Glycine max LOC100794661 (Cytochrome c oxidase subunit 6b-1)

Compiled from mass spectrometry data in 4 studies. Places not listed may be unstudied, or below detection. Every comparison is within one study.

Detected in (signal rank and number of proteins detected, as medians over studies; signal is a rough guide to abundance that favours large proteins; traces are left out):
* alternative protein food [rank 1000 of 4300 (1 study)]
* leaf [rank 1000 of 4500 (2 studies, 590 to 1500)]
* radicle [rank 1000 of 3100 (1 study)]